# SPG (Spastic paraplegia) (spg-20), Caenorhabditis elegans [O44735]

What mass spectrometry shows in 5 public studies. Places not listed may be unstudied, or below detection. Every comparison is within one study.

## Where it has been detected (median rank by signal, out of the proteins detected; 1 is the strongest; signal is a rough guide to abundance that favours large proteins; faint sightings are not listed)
- dauer larva; no. 1800 of 3100 (1 study)

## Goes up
- UV-B (60 mJ/cm2, 6 h) vs mock treatment [whole L1 larvae of Caenorhabditis elegans (wild type N2)]: 2× (n=5)
- UV-B (60 mJ/cm2, 6 h) vs mock treatment [whole L1 larvae of Caenorhabditis elegans lin-52(n771) mutants]: 2.8× (n=5)
- day 6 vs day 0, wild type [insoluble protein aggregates from Caenorhabditis elegans]: 3.2× (n=3)

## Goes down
- L3 larvae (exiting dauer) vs dauer larvae [whole daf-2(e1370) mutant Caenorhabditis elegans larvae]: quantified only in dauer (n=3)

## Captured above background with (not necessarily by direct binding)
- DAF-16::TurboID pull-down vs control line pull-down, wild-type background [streptavidin pull-downs of biotinylated proteins from whole Caenorhabditis elegans animals]: 34× (n=3)
- DAF-16::TurboID pull-down in daf-2(e1370) vs control line pull-down [streptavidin pull-downs of biotinylated proteins from whole Caenorhabditis elegans animals]: 150× (n=3)

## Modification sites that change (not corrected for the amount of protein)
- K107 ubiquitination (diGly remnant on lysine) (O44735): rpn-6 RNAi vs empty-vector RNAi [whole day-5 adult Caenorhabditis elegans worms]: 1.5× higher (n=3)